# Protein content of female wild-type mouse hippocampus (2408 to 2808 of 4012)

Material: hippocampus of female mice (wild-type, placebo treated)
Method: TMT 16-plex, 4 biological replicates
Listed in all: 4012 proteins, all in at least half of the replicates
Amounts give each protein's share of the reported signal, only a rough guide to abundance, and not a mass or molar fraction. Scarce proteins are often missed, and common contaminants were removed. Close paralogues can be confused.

2408. Lamtor1 [Q9CQ22] [33 ppm]
2409. Cnr1 [P47746] [33 ppm]
2410. Cuedc2 [Q9CXX9] [33 ppm]
2411. Trim46 [Q7TNM2] [33 ppm]
2412. Clint1 [Q99KN9] [33 ppm]
2413. Vps4b [P46467] [33 ppm]
2414. Sort1 [Q6PHU5] [33 ppm]
2415. Porcn [Q9JJJ7] [33 ppm]
2416. Cpt1a [P97742] [33 ppm]
2417. Plek [Q9JHK5] [32 ppm]
2418. Arfgef1 [G3X9K3] [32 ppm]
2419. Eef1akmt2 [Q9D853] [32 ppm]
2420. Rrbp1 [Q99PL5] [32 ppm]
2421. Wdr91 [Q7TMQ7] [32 ppm]
2422. Chm [Q9QXG2] [32 ppm]
2423. Gripap1 [Q8VD04] [32 ppm]
2424. Slc30a3 [P97441] [32 ppm]
2425. Lhpp [Q9D7I5] [32 ppm]
2426. Cog7 [Q3UM29] [32 ppm]
2427. Hspbp1 [Q99P31] [32 ppm]
2428. Ptprj [Q64455] [32 ppm]
2429. Cep170b [Q80U49] [32 ppm]
2430. Armt1 [A6H630] [32 ppm]
2431. Psd [Q5DTT2] [32 ppm]
2432. Ufc1 [Q9CR09] [32 ppm]
2433. Rpl14 [Q9CR57] [32 ppm]
2434. Hsdl1 [Q8BTX9] [32 ppm]
2435. Vps16 [Q920Q4] [32 ppm]
2436. Tmem263 [Q9DAM7] [32 ppm]
2437. Pls1 [Q3V0K9] [32 ppm]
2438. Fam91a1 [Q3UVG3] [32 ppm]
2439. Ado [Q6PDY2] [32 ppm]
2440. Syt12 [Q920N7] [32 ppm]
2441. Gfus [P23591] [32 ppm]
2442. Cd44 [P15379] [32 ppm]
2443. Ranbp2 [Q9ERU9] [32 ppm]
2444. Top2b [Q64511] [32 ppm]
2445. Ppox [P51175] [32 ppm]
2446. Ppp1r1a [Q9ERT9] [32 ppm]
2447. Sphk2 [Q9JIA7] [32 ppm]
2448. Cdkl5 [Q3UTQ8] [32 ppm]
2449. Taco1 [Q8K0Z7] [32 ppm]
2450. Mtco1 [P00397] [31 ppm]
2451. Asl [Q91YI0] [31 ppm]
2452. Lamc1 [P02468] [31 ppm]
2453. Tsc1 [Q9EP53] [31 ppm]
2454. Dgke [Q9R1C6] [31 ppm]
2455. Ica1 [P97411] [31 ppm]
2456. Atg4b [Q8BGE6] [31 ppm]
2457. Pla2g7 [Q60963] [31 ppm]
2458. Gabra1 [P62812] [31 ppm]
2459. Unc80 [Q8BLN6] [31 ppm]
2460. Efr3b [Q6ZQ18] [31 ppm]
2461. Fam120c [Q8C3F2] [31 ppm]
2462. Tnik [P83510] [31 ppm]
2463. Idi1 [P58044] [31 ppm]
2464. Arhgap26 [Q6ZQ82] [31 ppm]
2465. Hmgcl [P38060] [31 ppm]
2466. Anpep [P97449] [31 ppm]
2467. Mtdh [Q80WJ7] [31 ppm]
2468. Dnajc7 [Q9QYI3] [31 ppm]
2469. Glrx5 [Q80Y14] [31 ppm]
2470. Coa7 [Q921H9] [31 ppm]
2471. Ilvbl [Q8BU33] [31 ppm]
2472. Acp2 [P24638] [31 ppm]
2473. Skic8 [Q9ERF3] [31 ppm]
2474. Pcyox1l [Q8C7K6] [30 ppm]
2475. Magi2 [Q9WVQ1] [30 ppm]
2476. Tnpo1 [Q8BFY9] [30 ppm]
2477. Ist1 [Q9CX00] [30 ppm]
2478. Plbd2 [Q3TCN2] [30 ppm]
2479. Eif5b [Q05D44] [30 ppm]
2480. Arhgap5 [P97393] [30 ppm]
2481. Anxa4 [P97429] [30 ppm]
2482. Adck1 [Q9D0L4] [30 ppm]
2483. Pten [O08586] [30 ppm]
2484. Smpd1 [Q04519] [30 ppm]
2485. Homer2 [Q9QWW1] [30 ppm]
2486. Fyn [P39688] [30 ppm]
2487. Eif1ax [Q8BMJ3] [30 ppm]
2488. Srpk2 [O54781] [30 ppm]
2489. Ip6k1 [Q6PD10] [30 ppm]
2490. Cd38 [P56528] [30 ppm]
2491. Rab8a [P55258] [30 ppm]
2492. Ech1 [O35459] [30 ppm]
2493. Acyp2 [P56375] [30 ppm]
2494. Mrps5 [Q99N87] [29 ppm]
2495. Ptbp2 [Q91Z31] [29 ppm]
2496. Ube2v1 [Q9CZY3] [29 ppm]
2497. Ppp4c [P97470] [29 ppm]
2498. Sh2d5 [Q8JZW5] [29 ppm]
2499. Cpm [Q80V42] [29 ppm]
2500. Wdr44 [Q6NVE8] [29 ppm]
2501. Trmu [Q9DAT5] [29 ppm]
2502. Wdr45 [Q91VM3] [29 ppm]
2503. Ubxn2b [Q0KL01] [29 ppm]
2504. Cul9 [Q80TT8] [29 ppm]
2505. Ago2 [Q8CJG0] [29 ppm]
2506. Aplp2 [Q06335] [29 ppm]
2507. Tceal5 [Q8CCT4] [29 ppm]
2508. Commd8 [Q9CZG3] [29 ppm]
2509. Marcksl1 [P28667] [29 ppm]
2510. Rps6kc1 [Q8BLK9] [29 ppm]
2511. Lman2l [P59481] [29 ppm]
2512. Smpdl3a [P70158] [29 ppm]
2513. Ap3s1 [Q9DCR2] [29 ppm]
2514. Abhd17b [Q7M759] [29 ppm]
2515. Larp6 [Q8BN59] [29 ppm]
2516. Hecw2 [Q6I6G8] [29 ppm]
2517. Adissp [Q9D1K7] [29 ppm]
2518. Mars2 [Q499X9] [29 ppm]
2519. Efl1 [Q8C0D5] [29 ppm]
2520. Fnbp1 [Q80TY0] [28 ppm]
2521. Grm7 [Q68ED2] [28 ppm]
2522. Crk [Q64010] [28 ppm]
2523. Fntb [Q8K2I1] [28 ppm]
2524. Mrps22 [Q9CXW2] [28 ppm]
2525. Spire1 [Q52KF3] [28 ppm]
2526. Robo2 [Q7TPD3] [28 ppm]
2527. Cnpy3 [Q9DAU1] [28 ppm]
2528. Mrpl20 [Q9CQL4] [28 ppm]
2529. Urod [P70697] [28 ppm]
2530. Gspt1 [Q8R050] [28 ppm]
2531. Cpped1 [Q8BFS6] [28 ppm]
2532. Pcsk2 [P21661] [28 ppm]
2533. Ppp2r5a [Q6PD03] [28 ppm]
2534. Rbm3 [O89086] [28 ppm]
2535. Kif3a [P28741] [28 ppm]
2536. Cnot9 [Q9JKY0] [28 ppm]
2537. Abhd11 [Q8K4F5] [28 ppm]
2538. Lsm4 [Q9QXA5] [28 ppm]
2539. Slc4a8 [Q8JZR6] [28 ppm]
2540. Hnmt [Q91VF2] [28 ppm]
2541. Gpsm1 [Q6IR34] [28 ppm]
2542. Eif3h [Q91WK2] [28 ppm]
2543. Rftn2 [Q8CHX7] [28 ppm]
2544. Fmnl1 [Q9JL26] [27 ppm]
2545. Ocrl [Q6NVF0] [27 ppm]
2546. Slc25a18 [Q9DB41] [27 ppm]
2547. Adgrb3 [Q80ZF8] [27 ppm]
2548. Ubash3b [Q8BGG7] [27 ppm]
2549. Ppp1r1b [Q60829] [27 ppm]
2550. Eif2b4 [Q61749] [27 ppm]
2551. Stk39 [Q9Z1W9] [27 ppm]
2552. Ntng1 [Q8R4G0] [27 ppm]
2553. Map7d2 [A2AG50] [27 ppm]
2554. Prkab1 [Q9R078] [27 ppm]
2555. Sorl1 [O88307] [27 ppm]
2556. Pcbp3 [P57722] [27 ppm]
2557. Chgb [P16014] [27 ppm]
2558. Cp [Q61147] [27 ppm]
2559. Gria4 [Q9Z2W8] [27 ppm]
2560. Gng5 [Q80SZ7] [27 ppm]
2561. Smc1a [Q9CU62] [27 ppm]
2562. Arhgef6 [Q8K4I3] [27 ppm]
2563. Qrsl1 [Q9CZN8] [27 ppm]
2564. Clptm1 [Q8VBZ3] [27 ppm]
2565. Rmnd5a [Q80YQ8] [27 ppm]
2566. Tenm4 [Q3UHK6] [27 ppm]
2567. Cluh [Q5SW19] [27 ppm]
2568. Dguok [Q9QX60] [27 ppm]
2569. Enah [Q03173] [27 ppm]
2570. Vps35l [Q8BWQ6] [27 ppm]
2571. Adgrl3 [Q80TS3] [27 ppm]
2572. Nt5m [Q8VCE6] [27 ppm]
2573. Timm8a1 [Q9WVA2] [27 ppm]
2574. Mrpl4 [Q9DCU6] [27 ppm]
2575. Ankrd46 [Q8BTZ5] [27 ppm]
2576. Ndufb11 [O09111] [27 ppm]
2577. Clip1 [Q922J3] [27 ppm]
2578. Dock1 [Q8BUR4] [27 ppm]
2579. U2surp [Q6NV83] [26 ppm]
2580. Fbxo3 [Q9DC63] [26 ppm]
2581. Gipc1 [Q9Z0G0] [26 ppm]
2582. Cacna1e [Q61290] [26 ppm]
2583. Dlgap2 [Q8BJ42] [26 ppm]
2584. Gspt2 [Q149F3] [26 ppm]
2585. Spryd4 [Q91WK1] [26 ppm]
2586. Ddx19a [Q61655] [26 ppm]
2587. Arhgap12 [Q8C0D4] [26 ppm]
2588. Seh1l [Q8R2U0] [26 ppm]
2589. Usp10 [P52479] [26 ppm]
2590. Brinp2 [Q6DFY8] [26 ppm]
2591. Nqo2 [Q9JI75] [26 ppm]
2592. Pmpcb [Q9CXT8] [26 ppm]
2593. Msra [Q9D6Y7] [26 ppm]
2594. Brox [Q8K2Q7] [26 ppm]
2595. Vps39 [Q8R5L3] [26 ppm]
2596. Srsf10 [Q9R0U0] [26 ppm]
2597. Asphd2 [Q80VP9] [26 ppm]
2598. Cspg4 [Q8VHY0] [26 ppm]
2599. Traf3 [Q60803] [26 ppm]
2600. Mpdu1 [Q9R0Q9] [26 ppm]
2601. Rgs6 [Q9Z2H2] [26 ppm]
2602. Naa35 [Q6PHQ8] [26 ppm]
2603. Gnal [Q8CGK7] [26 ppm]
2604. Ubxn1 [Q922Y1] [26 ppm]
2605. Tigar [Q8BZA9] [26 ppm]
2606. Trappc10 [Q3TLI0] [26 ppm]
2607. Dmwd [Q08274] [26 ppm]
2608. Vps28 [Q9D1C8] [26 ppm]
2609. Evl [P70429] [26 ppm]
2610. Tom1 [O88746] [26 ppm]
2611. Vipas39 [Q8BGQ1] [26 ppm]
2612. Smarcc2 [Q6PDG5] [25 ppm]
2613. Cope [O89079] [25 ppm]
2614. Arih1 [Q9Z1K5] [25 ppm]
2615. Prkar1b [P12849] [25 ppm]
2616. Ermp1 [Q3UVK0] [25 ppm]
2617. Pdxdc1 [Q99K01] [25 ppm]
2618. Eif2s2 [Q99L45] [25 ppm]
2619. Apip [Q9WVQ5] [25 ppm]
2620. Pgs1 [Q8BHF7] [25 ppm]
2621. Mybbp1a [Q7TPV4] [25 ppm]
2622. Abhd14b [Q8VCR7] [25 ppm]
2623. Cryzl2 [Q3UNZ8] [25 ppm]
2624. Tns3 [Q5SSZ5] [25 ppm]
2625. Pigt [Q8BXQ2] [25 ppm]
2626. Nmt2 [O70311] [25 ppm]
2627. Aprt [P08030] [25 ppm]
2628. G3bp1 [P97855] [25 ppm]
2629. Sqor [Q9R112] [25 ppm]
2630. Pdzd11 [Q9CZG9] [25 ppm]
2631. Pabpn1 [Q8CCS6] [25 ppm]
2632. Washc5 [Q8C2E7] [25 ppm]
2633. Hace1 [Q3U0D9] [25 ppm]
2634. Clstn1 [Q9EPL2] [25 ppm]
2635. Rab27b [Q99P58] [25 ppm]
2636. Vps8 [Q0P5W1] [25 ppm]
2637. Nup93 [Q8BJ71] [25 ppm]
2638. Mtap [Q9CQ65] [25 ppm]
2639. Cacnb2 [Q8CC27] [25 ppm]
2640. M6pr [P24668] [25 ppm]
2641. Gpcpd1 [Q8C0L9] [25 ppm]
2642. Ccar1 [Q8CH18] [24 ppm]
2643. Ogfr [Q99PG2] [24 ppm]
2644. Sco2 [Q8VCL2] [24 ppm]
2645. Arhgap21 [Q6DFV3] [24 ppm]
2646. Slc25a42 [Q8R0Y8] [24 ppm]
2647. Slc16a1 [P53986] [24 ppm]
2648. Acbd5 [Q5XG73] [24 ppm]
2649. Lman2 [Q9DBH5] [24 ppm]
2650. Rangap1 [P46061] [24 ppm]
2651. Pomgnt2 [Q8BW41] [24 ppm]
2652. Pycr2 [Q922Q4] [24 ppm]
2653. Derl1 [Q99J56] [24 ppm]
2654. Camsap1 [A2AHC3] [24 ppm]
2655. Srrm1 [Q52KI8] [24 ppm]
2656. Wasf3 [Q8VHI6] [24 ppm]
2657. Gaa [P70699] [24 ppm]
2658. Hectd1 [Q69ZR2] [24 ppm]
2659. Stk32c [Q8QZV4] [24 ppm]
2660. Rin1 [Q921Q7] [24 ppm]
2661. Iqgap1 [Q9JKF1] [24 ppm]
2662. Fibp [Q9JI19] [24 ppm]
2663. Paox [Q8C0L6] [24 ppm]
2664. Lrrtm1 [Q8K377] [24 ppm]
2665. Atp10d [Q8K2X1] [24 ppm]
2666. Rps27 [Q6ZWU9] [24 ppm]
2667. Plekhb1 [Q9QYE9] [24 ppm]
2668. Sqstm1 [Q64337] [24 ppm]
2669. Apool [Q78IK4] [24 ppm]
2670. Strn3 [Q9ERG2] [24 ppm]
2671. Spryd7 [Q3TFQ1] [24 ppm]
2672. Tnpo3 [Q6P2B1] [24 ppm]
2673. Sbds [P70122] [24 ppm]
2674. Amdhd2 [Q8JZV7] [24 ppm]
2675. Arhgap32 [Q811P8] [24 ppm]
2676. Ccdc127 [Q3TC33] [24 ppm]
2677. Wdr11 [Q8K1X1] [24 ppm]
2678. Dcaf7 [P61963] [24 ppm]
2679. Lin7a [Q8JZS0] [24 ppm]
2680. Mvp [Q9EQK5] [23 ppm]
2681. Hdgf [P51859] [23 ppm]
2682. Mark1 [Q8VHJ5] [23 ppm]
2683. Zfr [O88532] [23 ppm]
2684. Map2k6 [P70236] [23 ppm]
2685. Dhx36 [Q8VHK9] [23 ppm]
2686. Uqcc2 [Q9CQY6] [23 ppm]
2687. Supt5h [O55201] [23 ppm]
2688. Stx4 [P70452] [23 ppm]
2689. Otud6b [Q8K2H2] [23 ppm]
2690. Vta1 [Q9CR26] [23 ppm]
2691. Npl [Q9DCJ9] [23 ppm]
2692. Prickle2 [Q80Y24] [23 ppm]
2693. Ralgapa1 [Q6GYP7] [23 ppm]
2694. Vti1a [O89116] [23 ppm]
2695. Prrt3 [Q6PE13] [23 ppm]
2696. Prrc2a [Q7TSC1] [23 ppm]
2697. Reps1 [O54916] [23 ppm]
2698. Cpsf3 [Q9QXK7] [23 ppm]
2699. Ttc1 [Q91Z38] [23 ppm]
2700. Puf60 [Q3UEB3] [23 ppm]
2701. Naa50 [Q6PGB6] [23 ppm]
2702. Elp1 [Q7TT37] [23 ppm]
2703. Acss2 [Q9QXG4] [23 ppm]
2704. Ace [P09470] [22 ppm]
2705. Cnnm1 [Q0GA42] [22 ppm]
2706. Nudt9 [Q8BVU5] [22 ppm]
2707. Cacna2d2 [Q6PHS9] [22 ppm]
2708. Ralb [Q9JIW9] [22 ppm]
2709. Man2b1 [O09159] [22 ppm]
2710. Fundc2 [Q9D6K8] [22 ppm]
2711. Rab15 [Q8K386] [22 ppm]
2712. Cherp [Q8CGZ0] [22 ppm]
2713. Gosr1 [O88630] [22 ppm]
2714. Grk3 [Q3UYH7] [22 ppm]
2715. Metap1 [Q8BP48] [22 ppm]
2716. Napepld [Q8BH82] [22 ppm]
2717. Mtmr7 [Q9Z2C9] [22 ppm]
2718. Hsdl2 [Q2TPA8] [22 ppm]
2719. Usp46 [P62069] [22 ppm]
2720. Ddhd1 [Q80YA3] [22 ppm]
2721. Chkb [O55229] [22 ppm]
2722. F8a1 [Q00558] [22 ppm]
2723. Aldh3b1 [Q80VQ0] [22 ppm]
2724. Setd3 [Q91WC0] [22 ppm]
2725. Ift22 [Q9DAI2] [22 ppm]
2726. Atl2 [Q6PA06] [22 ppm]
2727. Srsf2 [Q62093] [22 ppm]
2728. Ckap4 [Q8BMK4] [22 ppm]
2729. Sec24a [Q3U2P1] [21 ppm]
2730. Armh3 [Q6PD19] [21 ppm]
2731. Ppp1r21 [Q3TDD9] [21 ppm]
2732. Aarsd1 [Q3THG9] [21 ppm]
2733. Frmd8 [Q3UFK8] [21 ppm]
2734. Atg7 [Q9D906] [21 ppm]
2735. Tnc [Q80YX1] [21 ppm]
2736. Ube3c [Q80U95] [21 ppm]
2737. Tenm2 [Q9WTS5] [21 ppm]
2738. Lyplal1 [Q3UFF7] [21 ppm]
2739. Tia1 [P52912] [21 ppm]
2740. Msi2 [Q920Q6] [21 ppm]
2741. Snf8 [Q9CZ28] [21 ppm]
2742. C3 [P01027] [21 ppm]
2743. Cisd3 [B1AR13] [21 ppm]
2744. Abcb1a [P21447] [21 ppm]
2745. Pdlim5 [Q8CI51] [21 ppm]
2746. Cdk16 [Q04735] [21 ppm]
2747. Usp8 [Q80U87] [21 ppm]
2748. Eif3g [Q9Z1D1] [21 ppm]
2749. Rdh11 [Q9QYF1] [21 ppm]
2750. Aqr [Q8CFQ3] [21 ppm]
2751. Snrpg [P62309] [21 ppm]
2752. Ttr [P07309] [21 ppm]
2753. Nubpl [Q9CWD8] [21 ppm]
2754. Map4k3 [Q99JP0] [21 ppm]
2755. Syt13 [Q9EQT6] [21 ppm]
2756. Tor1aip1 [Q921T2] [21 ppm]
2757. Nucb1 [Q02819] [21 ppm]
2758. Tubgcp3 [P58854] [21 ppm]
2759. Enpp4 [Q8BTJ4] [21 ppm]
2760. Prune2 [Q52KR3] [21 ppm]
2761. Strada [Q3UUJ4] [21 ppm]
2762. Usp4 [P35123] [20 ppm]
2763. Tmem14c [Q9CQN6] [20 ppm]
2764. Ctnnbl1 [Q9CWL8] [20 ppm]
2765. S1pr1 [O08530] [20 ppm]
2766. Rab2b [P59279] [20 ppm]
2767. Garem1 [Q3UFT3] [20 ppm]
2768. Bclaf1 [Q8K019] [20 ppm]
2769. Trpv2 [Q9WTR1] [20 ppm]
2770. Rftn1 [Q6A0D4] [20 ppm]
2771. Ttc9b [Q9D6E4] [20 ppm]
2772. Ube4b [Q9ES00] [20 ppm]
2773. Commd5 [Q8R395] [20 ppm]
2774. Lrrtm2 [Q8BGA3] [20 ppm]
2775. Vps36 [Q91XD6] [20 ppm]
2776. Stt3b [Q3TDQ1] [20 ppm]
2777. Fsd1l [Q8BYN5] [20 ppm]
2778. Chmp2a [Q9DB34] [20 ppm]
2779. Cbl [P22682] [20 ppm]
2780. Supv3l1 [Q80YD1] [20 ppm]
2781. Tars2 [Q3UQ84] [20 ppm]
2782. Agpat5 [Q9D1E8] [20 ppm]
2783. Drg1 [P32233] [20 ppm]
2784. Rem2 [Q8VEL9] [20 ppm]
2785. Dpp8 [Q80YA7] [20 ppm]
2786. Timm8b [P62077] [20 ppm]
2787. Kcna6 [Q61923] [20 ppm]
2788. Edil3 [O35474] [20 ppm]
2789. H1-5 [P43276] [20 ppm]
2790. Mrps23 [Q8VE22] [20 ppm]
2791. Jpt1 [P97825] [20 ppm]
2792. Mrpl47 [Q8K2Y7] [20 ppm]
2793. Cpsf6 [Q6NVF9] [20 ppm]
2794. Shisa4 [Q8CA71] [20 ppm]
2795. Ranbp9 [P69566] [19 ppm]
2796. Shfl [Q8CAK3] [19 ppm]
2797. Fhip1b [Q3U2I3] [19 ppm]
2798. H2ax [P27661] [19 ppm]
2799. Nop56 [Q9D6Z1] [19 ppm]
2800. Extl2 [Q9ES89] [19 ppm]
2801. Rmnd1 [Q8CI78] [19 ppm]
2802. Pfdn1 [Q9CWM4] [19 ppm]
2803. Rnf214 [Q8BFU3] [19 ppm]
2804. Aip [O08915] [19 ppm]
2805. Coq7 [P97478] [19 ppm]
2806. Plcb3 [P51432] [19 ppm]
2807. Ppp6r3 [Q922D4] [19 ppm]
2808. Nos1ap [Q9D3A8] [19 ppm]